**PBANKA_0610900 – HSP40, subfamily A, putative in Plasmodium berghei**

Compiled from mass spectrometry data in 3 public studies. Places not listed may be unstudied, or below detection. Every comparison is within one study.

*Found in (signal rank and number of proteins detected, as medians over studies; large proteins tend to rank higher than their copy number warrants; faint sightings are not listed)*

* zygotes	#85 of 1200 (1 study)
* schizonts	#280 of 1800 (1 study)

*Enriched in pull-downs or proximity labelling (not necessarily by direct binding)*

* mCherry-PP1c pull-down vs wild-type control pull-down — anti-RFP pull-downs from Plasmodium berghei ANKA gametocytes — 2.1x (n=5)
* mCherry-PP1c pull-down vs wild-type control pull-down — anti-RFP pull-downs from Plasmodium berghei ANKA schizonts — 2.1x (n=5)